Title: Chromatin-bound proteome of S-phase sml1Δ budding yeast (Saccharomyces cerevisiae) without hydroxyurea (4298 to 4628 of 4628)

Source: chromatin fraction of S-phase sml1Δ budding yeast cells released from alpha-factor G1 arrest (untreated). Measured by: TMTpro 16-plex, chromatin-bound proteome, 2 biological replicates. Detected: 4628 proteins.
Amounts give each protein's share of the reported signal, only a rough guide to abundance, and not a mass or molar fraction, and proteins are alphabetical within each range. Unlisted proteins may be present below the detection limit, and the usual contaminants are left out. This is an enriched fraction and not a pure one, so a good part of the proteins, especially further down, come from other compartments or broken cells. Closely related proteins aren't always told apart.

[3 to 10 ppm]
• AGX1 (Alanine--glyoxylate aminotransferase 1)
• AI3 (Intron-encoded DNA endonuclease aI3)
• AIM22 (Putative lipoate-protein ligase A)
• AIM3 (Altered inheritance of mitochondria protein 3)
• AMD2 (Probable amidase)
• APS1 (AP-1 complex subunit sigma-1)
• ARA2 (D-arabinose 1-dehydrogenase)
• ARG82 (Inositol polyphosphate multikinase)
• ARR1 (Arsenical-resistance protein ARR1)
• ASI2 (Protein ASI2)
• ATG27 (Autophagy-related protein 27)
• ATG31 (Autophagy-related protein 31)
• ATG36 (Autophagy-related protein 36)
• ATP14 (ATP synthase subunit H, mitochondrial)
• ATP15 (ATP synthase subunit epsilon, mitochondrial)
• ATP16 (ATP synthase subunit delta, mitochondrial)
• ATP19 (ATP synthase subunit K, mitochondrial)
• ATP23 (Mitochondrial inner membrane protease ATP23)
• ATS1 (Protein KTI13)
• AVT3 (Vacuolar amino acid transporter 3)
• AYT1 (Trichothecene 3-O-acetyltransferase)
• BET5 (Trafficking protein particle complex subunit BET5)
• BIG1 (Protein BIG1)
• BIO4 (Dethiobiotin synthetase)
• BLS1 (Biogenesis of lysosome-related organelles complex 1 subunit BLS1)
• BSD2 (Metal homeostatis protein BSD2)
• CAB4 (Phosphopantetheine adenylyltransferase)
• CDC20 (APC/C activator protein CDC20)
• CDC43 (Geranylgeranyl transferase type-1 subunit beta)
• CIP1 (Cyclin-dependent kinase inhibitor CIP1)
• CLB1 (G2/mitotic-specific cyclin-1)
• CLB4 (G2/mitotic-specific cyclin-4)
• COA4 (Cytochrome oxidase assembly factor 4)
• COA6 (Cytochrome c oxidase assembly factor 6)
• COQ10 (Coenzyme Q-binding protein COQ10, mitochondrial)
• COQ3 (Ubiquinone biosynthesis O-methyltransferase, mitochondrial)
• COS9 (Protein COS9)
• COX16 (Cytochrome c oxidase assembly protein COX16, mitochondrial)
• CPR8 (Peptidyl-prolyl cis-trans isomerase CYP8)
• CRC1 (Mitochondrial carnitine carrier)
• CSI1 (Cop9 signalosome-interactor 1)
• CSR2 (Transcription factor CSR2)
• CUE4 (CUE domain-containing protein CUE4)
• CUR1 (Curing of [URE3] protein 1)
• DAK2 (Dihydroxyacetone kinase 2)
• DCR2 (Phosphatase DCR2)
• DFG5 (Mannan endo-1,6-alpha-mannosidase DFG5)
• DGK1 (CTP-dependent diacylglycerol kinase 1)
• DTD1 (D-aminoacyl-tRNA deacylase)
• EAR1 (Protein EAR1)
• ECM38 (Glutathione hydrolase proenzyme)
• EGO2 (Protein EGO2)
• ERV2 (FAD-linked sulfhydryl oxidase ERV2)
• ESP1 (Separin)
• EST1 (Telomere elongation protein EST1)
• FAA2 (Long-chain-fatty-acid--CoA ligase 2)
• FEN2 (Pantothenate transporter FEN2)
• FLX1 (Mitochondrial FAD carrier protein FLX1)
• FMP42 (Protein FMP42)
• FMP45 (SUR7 family protein FMP45)
• FMP48 (Probable serine/threonine-protein kinase FMP48)
• FMT1 (Methionyl-tRNA formyltransferase, mitochondrial)
• FRE3 (Ferric reductase transmembrane component 3)
• FRE6 (Ferric reductase transmembrane component 6)
• FRE8 (Probable ferric reductase transmembrane component 8)
• FRT2 (Protein HPH2)
• FUN19 (SWIRM domain-containing protein FUN19)
• FYV6 (Protein FYV6)
• GAL4 (Regulatory protein GAL4)
• GAL80 (Galactose/lactose metabolism regulatory protein GAL80)
• GDH3 (NADP-specific glutamate dehydrogenase 2)
• GET2 (Golgi to ER traffic protein 2)
• GLC8 (Protein GLC8)
• GMH1 (Protein GMH1)
• GPM3 (Phosphoglycerate mutase 3)
• GSP2 (GTP-binding nuclear protein GSP2/CNR2)
• GTO1 (Glutathione S-transferase omega-like 1)
• GUF1 (Translation factor GUF1, mitochondrial)
• HBN1 (Putative nitroreductase HBN1)
• HEF3 (Elongation factor 3B)
• HEM25 (Mitochondrial glycine transporter)
• HKR1 (Signaling mucin HKR1)
• HOL1 (Protein HOL1)
• HRD1 (ERAD-associated E3 ubiquitin-protein ligase HRD1)
• HRT3 (F-box protein HRT3)
• HSK3 (DASH complex subunit HSK3)
• HSP30 (30 kDa heat shock protein)
• HUA1 (Proline-rich protein HUA1)
• HUL4 (Probable E3 ubiquitin-protein ligase HUL4)
• ICL2 (Mitochondrial 2-methylisocitrate lyase ICL2)
• ICT1 (1-acylglycerol-3-phosphate O-acyltransferase ICT1)
• IMO32 (Probable alcohol acetyltransferase)
• INA17 (Inner membrane assembly complex subunit 17)
• INP2 (Inheritance of peroxisomes protein 2)
• INP54 (Phosphatidylinositol 4,5-bisphosphate 5-phosphatase INP54)
• IPK1 (Inositol-pentakisphosphate 2-kinase)
• IRC22 (Increased recombination centers protein 22)
• IRS4 (Increased rDNA silencing protein 4)
• ISR1 (Serine/threonine-protein kinase ISR1)
• IZH1 (ADIPOR-like receptor IZH1)
• IZH2 (ADIPOR-like receptor IZH2)
• JLP1 (Alpha-ketoglutarate-dependent sulfonate dioxygenase)
• KTR5 (Probable mannosyltransferase KTR5)
• MAL32 (Alpha-glucosidase MAL32)
• MDJ2 (Mitochondrial DnaJ homolog 2)
• MDM34 (Mitochondrial distribution and morphology protein 34)
• MDM35 (Mitochondrial distribution and morphology protein 35)
• MEP3 (Ammonium transporter MEP3)
• MFM1 (Mitochondrial inner membrane magnesium transporter MFM1)
• MIG2 (Regulatory protein MIG2)
• MMF1 (Protein MMF1, mitochondrial)
• MMM1 (Maintenance of mitochondrial morphology protein 1)
• MNL1 (ER degradation-enhancing alpha-mannosidase-like protein 1)
• MNN4 (Mannosyltransferase regulator 4)
• MRF1 (Peptide chain release factor 1, mitochondrial)
• MRPL36 (Large ribosomal subunit protein bL31m)
• MRS3 (Mitochondrial RNA-splicing protein MRS3)
• MRX8 (MIOREX complex component 8)
• MSC1 (Meiotic sister chromatid recombination protein 1)
• MSL1 (U2 small nuclear ribonucleoprotein B'')
• MTC6 (Maintenance of telomere capping protein 6)
• MTL1 (Protein MTL1)
• MZM1 (Mitochondrial zinc maintenance protein 1, mitochondrial)
• NAT4 (N-alpha-acetyltransferase 40)
• NBL1 (N-terminal-borealin-like protein)
• NEL1 (GTPase-activating protein NEL1)
• NIT2 (Deaminated glutathione amidase)
• NMA2 (Nicotinamide/nicotinic acid mononucleotide adenylyltransferase 2)
• NPP1 (Ectonucleotide pyrophosphatase/phosphodiesterase 1)
• NRT1 (Nicotinamide riboside transporter 1)
• NUP42 (Nucleoporin NUP42)
• NVJ1 (Nucleus-vacuole junction protein 1)
• OPY2 (Protein OPY2)
• ORM1 (Protein ORM1)
• ORM2 (Protein ORM2)
• OST2 (Dolichyl-diphosphooligosaccharide--protein glycosyltransferase subunit OST2)
• OYE3 (NADPH dehydrogenase 3)
• PBI1 (PSTB2-interacting protein 1)
• PCL2 (PHO85 cyclin-2)
• PDR10 (ATP-dependent permease PDR10)
• PDS1 (Securin)
• PET117 (Protein PET117, mitochondrial)
• PEX13 (Peroxisomal membrane protein PEX13)
• PEX17 (Peroxisomal membrane protein PEX17)
• PEX4 (Ubiquitin-conjugating enzyme E2-21 kDa)
• PFF1 (Vacuolar membrane protease)
• PHM7 (Phosphate metabolism protein 7)
• PHM8 (Phosphate metabolism protein 8)
• PHO5 (Repressible acid phosphatase)
• PHO80 (PHO85 cyclin PHO80)
• PMA2 (Plasma membrane ATPase 2)
• POR2 (Non-selective voltage-gated ion channel 2)
• PRM2 (Pheromone-regulated membrane protein 2)
• PSY3 (Platinum sensitivity protein 3)
• PTC6 ([Pyruvate dehydrogenase [acetyl-transferring]]-phosphatase 2, mitochondrial)
• QRI7 (tRNA N6-adenosine threonylcarbamoyltransferase, mitochondrial)
• RAV2 (Regulator of V-ATPase in vacuolar membrane protein 2)
• RCK1 (Serine/threonine-protein kinase RCK1)
• RCN1 (Calcipressin-like protein)
• RCR1 (Protein RCR1)
• RDS3 (Pre-mRNA-splicing factor RDS3)
• RER2 (Dehydrodolichyl diphosphate synthase complex subunit RER2)
• REV3 (DNA polymerase zeta catalytic subunit)
• RGI1 (Respiratory growth induced protein 1)
• RIM21 (pH-response regulator protein palH/RIM21)
• RMP1 (Ribonuclease MRP protein subunit RMP1)
• RPE1 (Ribulose-phosphate 3-epimerase)
• RPL39 (Large ribosomal subunit protein eL39)
• RPP1A (Large ribosomal subunit protein P1A)
• RPS21B (Small ribosomal subunit protein eS21B)
• RPS9A (Small ribosomal subunit protein uS4A)
• RSM27 (Small ribosomal subunit protein mS33)
• RTC3 (Restriction of telomere capping protein 3)
• RTT105 (Regulator of Ty1 transposition protein 105)
• RTT109 (Histone acetyltransferase RTT109)
• SCO1 (Protein SCO1, mitochondrial)
• SCS22 (Vesicle-associated membrane protein-associated protein SCS22)
• SDC1 (COMPASS component SDC1)
• SDH3 (Succinate dehydrogenase [ubiquinone] cytochrome b subunit, mitochondrial)
• SDP1 (Dual-specificity protein phosphatase SDP1)
• SED1 (Cell wall protein SED1)
• SIA1 (Protein SIA1)
• SIM1 (Probable secreted beta-glucosidase SIM1)
• SLI1 (N-acetyltransferase SLI1)
• SLO1 (SCOCO-like protein 1)
• SLP1 (Uncharacterized protein SLP1)
• SLX8 (E3 ubiquitin-protein ligase complex SLX5-SLX8 subunit SLX8)
• SLY41 (Uncharacterized transporter SLY41)
• SMP3 (GPI mannosyltransferase 4)
• SNM1 (Ribonuclease MRP protein subunit SNM1)
• SNZ3 (Probable pyridoxal 5'-phosphate synthase subunit SNZ3)
• SOH1 (Mediator of RNA polymerase II transcription subunit 31)
• SPG5 (Stationary phase protein 5)
• SPL2 (Putative cyclin-dependent kinase inhibitor SPL2)
• SPO21 (Sporulation-specific protein 21)
• SRD1 (Pre-rRNA-processing protein SRD1)
• SSH4 (Protein SSH4)
• TAM41 (Phosphatidate cytidylyltransferase, mitochondrial)
• TAX4 (Protein TAX4)
• TCM62 (Mitochondrial chaperone TCM62)
• TGL2 (Triacylglycerol lipase 2)
• THI22 (Thiamine biosynthesis protein THI22)
• THI4 (Thiamine thiazole synthase)
• TIM13 (Mitochondrial import inner membrane translocase subunit TIM13)
• TMC1 (AN1-type zinc finger protein TMC1)
• TMN2 (Transmembrane 9 superfamily member 2)
• TOM5 (Mitochondrial import receptor subunit TOM5)
• TPN1 (Vitamin B6 transporter TPN1)
• TRE1 (Uncharacterized protein TRE1)
• TRX3 (Thioredoxin-3, mitochondrial)
• TSA2 (Peroxiredoxin TSA2)
• TY2B-DR3 (Transposon Ty2-DR3 Gag-Pol polyprotein)
• TY2B-GR2 (Transposon Ty2-GR2 Gag-Pol polyprotein)
• UBA3 (NEDD8-activating enzyme E1 catalytic subunit)
• UBS1 (Ubiquitin-conjugating enzyme suppressor 1)
• UCC1 (F-box protein UCC1)
• UIP5 (Protein UIP5)
• UPS1 (Protein UPS1, mitochondrial)
• VHS3 (Phosphopantothenoylcysteine decarboxylase subunit VHS3)
• VID24 (GID complex substrate-recognition subunit 4)
• VPS36 (Vacuolar protein-sorting-associated protein 36)
• VTA1 (Vacuolar protein sorting-associated protein VTA1)
• VTI1 (t-SNARE VTI1)
• YAE1 (Protein YAE1)
• YAP7 (AP-1-like transcription factor YAP7)
• YBL059W (Uncharacterized protein YBL059W)
• YBR220C (Uncharacterized membrane protein YBR220C)
• YBR255C-A (Uncharacterized protein YBR255C-A)
• YBR287W (Uncharacterized transporter YBR287W)
• YCR090C (UPF0587 protein YCR090C)
• YDL057W (Putative uncharacterized protein YDL057W)
• YDR179W-A (Uncharacterized protein YDR179W-A)
• YER079W (Uncharacterized protein YER079W)
• YFR018C (Uncharacterized protein YFR018C)
• YGL081W (Uncharacterized protein YGL081W)
• YGL114W (Putative oligopeptide transporter YGL114W)
• YGR201C (Putative elongation factor 1 gamma homolog)
• YHK8 (Probable drug/proton antiporter YHK8)
• YHR138C (Uncharacterized protein YHR138C)
• YIF1 (Protein transport protein YIF1)
• YIL077C (PUP1 protein homolog)
• YIL152W (Uncharacterized protein YIL152W)
• YIR016W (Uncharacterized protein YIR016W)
• YJL045W (Succinate dehydrogenase [ubiquinone] flavoprotein subunit 2, mitochondrial)
• YJL181W (UPF0508 protein YJL181W)
• YJL218W (Putative acetyltransferase YJL218W)
• YJR015W (Uncharacterized endoplasmic reticulum membrane protein YJR015W)
• YJR098C (Uncharacterized protein YJR098C)
• YJR141W (Uncharacterized protein YJR141W)
• YKL018C-A (Uncharacterized protein YKL018C-A)
• YKL071W (Uncharacterized oxidoreductase YKL071W)
• YLR001C (FAS1 domain-containing protein YLR001C)
• YLR271W (Uncharacterized protein YLR271W)
• YMD8 (Putative nucleotide-sugar transporter YMD8)
• YML037C (Uncharacterized protein YML037C)
• YML053C (Uncharacterized protein YML053C)
• YML079W (Uncharacterized protein YML079W)
• YMR181C (Uncharacterized protein YMR181C)
• YMR262W (Uncharacterized deoxyribonuclease YMR262W)
• YMR31 (Alpha-ketoglutarate dehydrogenase subunit 4, mitochondrial)
• YND1 (Golgi apyrase)
• YNL095C (Uncharacterized transporter YNL095C)
• YNL115C (Uncharacterized vacuolar membrane protein YNL115C)
• YNL194C (Uncharacterized plasma membrane protein YNL194C)
• YNR063W (Uncharacterized transcriptional regulatory protein YNR063W)
• YOL107W (Transmembrane protein 115 homolog)
• YOR020W-A (Uncharacterized protein YOR020W-A)
• YOR062C (Uncharacterized protein YOR062C)
• YOR111W (dTTP/UTP pyrophosphatase)
• YOR389W (Uncharacterized protein YOR389W)
• YPC1 (Alkaline ceramidase YPC1)
• YPL113C (Putative 2-hydroxyacid dehydrogenase YPL113C)
• YPR063C (Uncharacterized protein YPR063C)
• YPT35 (Endosomal/vacuolar adapter protein YPT35)
• ZAP1 (Zinc-responsive transcriptional regulator ZAP1)

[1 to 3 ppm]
• AAC1 (ADP,ATP carrier protein 1)
• AIM11 (Altered inheritance of mitochondria protein 11)
• AIM14 (Probable metalloreductase AIM14)
• AIM4 (Altered inheritance of mitochondria protein 4)
• ATG15 (Putative lipase ATG15)
• CCC1 (Protein CCC1)
• COX18 (Cytochrome c oxidase assembly protein COX18, mitochondrial)
• CPR2 (Peptidyl-prolyl cis-trans isomerase B)
• EAT1 (Ethanol acetyltransferase 1)
• ENA1 (Sodium/potassium exporting P-type ATPase 1)
• FIT2 (Facilitator of iron transport 2)
• HAC1 (Transcriptional activator HAC1)
• HAP3 (Transcriptional activator HAP3)
• HTA2 (Histone H2A.2)
• JAC1 (J-type co-chaperone JAC1, mitochondrial)
• LDB17 (Protein LDB17)
• LSO2 (Protein LSO2)
• MNT2 (Alpha-1,3-mannosyltransferase MNT2)
• MRPL44 (Large ribosomal subunit protein mL53)
• MRX5 (MIOREX complex component 5)
• NRG2 (Probable transcriptional regulator NRG2)
• OM45 (Mitochondrial outer membrane protein OM45)
• PCL7 (PHO85 cyclin-7)
• PCL8 (PHO85 cyclin-8)
• PRM8 (Pheromone-regulated membrane protein 8)
• PUS2 (tRNA pseudouridine(27/28) synthase)
• RPL13A (Large ribosomal subunit protein eL13A)
• RPL4B (Large ribosomal subunit protein uL4B)
• RPS14B (Small ribosomal subunit protein uS11B)
• RPS28A (Small ribosomal subunit protein eS28A)
• SCS3 (Acyl-coenzyme A diphosphatase SCS3)
• SIP1 (SNF1 protein kinase subunit beta-1)
• SKN1 (Beta-glucan synthesis-associated protein SKN1)
• SME1 (Small nuclear ribonucleoprotein E)
• SNO2 (Probable pyridoxal 5'-phosphate synthase subunit SNO2)
• SPO11 (Meiosis-specific protein SPO11)
• TIM18 (Mitochondrial import inner membrane translocase subunit TIM18)
• TRR2 (Thioredoxin reductase 2, mitochondrial)
• TY1A-DR2 (Transposon Ty1-DR2 Gag polyprotein)
• UPS2 (Protein UPS2, mitochondrial)
• XYL2 (D-xylulose reductase)
• YHL050C (Uncharacterized protein YHL050C)
• YJL132W (Uncharacterized protein YJL132W)
• YMR085W (Uncharacterized protein YMR085W)
• YPR196W (Maltose fermentation regulatory protein YPR196W)
• YPR202W (Putative uncharacterized protein YPR202W)
• YPT53 (GTP-binding protein YPT53)

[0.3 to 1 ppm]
• AAD10 (Putative aryl-alcohol dehydrogenase AAD10)
• BOL2 (BolA-like protein 2)
• FKS3 (1,3-beta-glucan synthase component FKS3)
• MNE1 (Protein MNE1)
• POC4 (Proteasome chaperone 4)
• RPS10B (Small ribosomal subunit protein eS10B)
• STF2 (ATPase-stabilizing factor 15 kDa protein)
• WSC3 (Cell wall integrity and stress response component 3)
• YSY6 (Protein YSY6)